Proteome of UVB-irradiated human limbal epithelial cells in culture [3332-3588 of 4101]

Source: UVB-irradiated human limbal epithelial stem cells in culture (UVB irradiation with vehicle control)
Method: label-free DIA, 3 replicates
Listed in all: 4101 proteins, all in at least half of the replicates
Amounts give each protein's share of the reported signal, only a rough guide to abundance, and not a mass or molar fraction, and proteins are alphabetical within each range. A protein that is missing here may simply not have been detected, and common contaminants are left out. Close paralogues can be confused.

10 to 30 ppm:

ABR
ABRAXAS2
ADAM10
AFG2B
AK6
ANAPC4
ANK3
ANPEP
AP4B1
APAF1
APOBEC3F
APOO
APTX
ARMC6
ARRDC1
ASAP1
ATP11A
ATP2B1
ATP6V0A2
AUH
AVL9
B3GALT6
B3GAT3
BNIP2
BRAT1
BRD2
BSDC1
C3orf38
CBR4
CCND1
CDK17
CHD1L
CHM
CHPF2
CHUK
CLN3
CLSTN1
CNKSR1
COL6A1
COMMD5
COQ6
CPNE2
CROT
CRYZL1
CXorf38
CYHR1
DDHD1
DDX10
DDX49
DHODH
DHRSX
DICER1
DIP2B
DNAJB12
DNTTIP2
DPH1
DSG3
DUT
DYNC2H1
ECE1
EDEM3
ELMO2
ELP6
EMC6
EML3
ENDOG
ERAL1
ERBIN
EXOG
FASTKD1
FASTKD2
FBXO7
FDX1
FKBP15
FNDC3A
GABPA
GGCX
GLMN
GNL3L
GOLGA7
GPHN
GPN1
GRB7
GRK2
GTF2H3
GTF3C1
GTF3C3
GTPBP10
H6PD
HDHD3
HEATR3
HECTD3
HINT2
HPS5
IFT25
IMP3
INPP4A
INPP4B
INTS11
INTS14
IPO13
KIAA0930
KIAA1217
LARP7
LDLRAP1
LETMD1
LRRC14
LRRC8E
MAP2K4
MCAT
MET
METTL9
MFAP1
MFF
MFN1
MICAL3
MME
MMP1
MON2
MORF4L1
MPZL2
MRPL57
MSI2
MST1R
MT-CYB
MTFP1
MTG1
MYO5B
N4BP1
NADK2
NAGLU
NAT14
NBEAL1
NOP9
NOS1
NRBP2
NSMCE3
NSUN4
NUBPL
NUDT1
NUDT4
NUP153
NVL
OARD1
OGFOD1
OSBPL11
OSBPL2
OXSM
PACC1
PALS1
PAPOLA
PARS2
PCCB
PCYOX1L
PEX1
PGS1
PHKB
PHLDA1
PITPNM1
PLA2G15
PLEKHG5
PLEKHM1
PNPLA8
POLR2H
POLR3C
POLRMT
PPFIA1
PPIL2
PPIP5K2
PPP2R1B
PRKAB1
PRKAB2
PRRC1
PTGR3
PTPN6
PTS
PVR
QSOX2
RAB29
RAB34
RAB5A
RABEP1
RAPH1
RB1
RBBP9
RCL1
RETREG2
RHOT1
RICTOR
RIOK2
RIPOR1
RNASEL
RNF149
RNF170
RNF40
RPAP1
RUFY2
RUSF1
SBF1
SCAF8
SDR39U1
SELENOS
SEPTIN5
SFSWAP
SH3BP4
SH3BP5L
SIRT6
SLC17A5
SLC25A15
SLC25A32
SLC2A6
SLC39A11
SLC66A2
SMARCE1
SMG1
SMURF2
SNF8
SPATA20
SPOUT1
SRFBP1
STK17A
SULT2B1
SYAP1
TAF7
TBC1D10A
TBC1D24
TBC1D4
TBK1
TCF25
TEX2
THADA
THOC1
TMEM165
TMEM167B
TMEM245
TMEM41A
TMF1
TRIM3
TRMT11
TTC19
TTC39B
TUBGCP4
UBA7
UBE4A
UBP1
UBR2
UQCRB
USP47
VPS13A
WDR37
WDR81
WNK1
XRCC1
XXYLT1
YEATS4
YLPM1
ZGPAT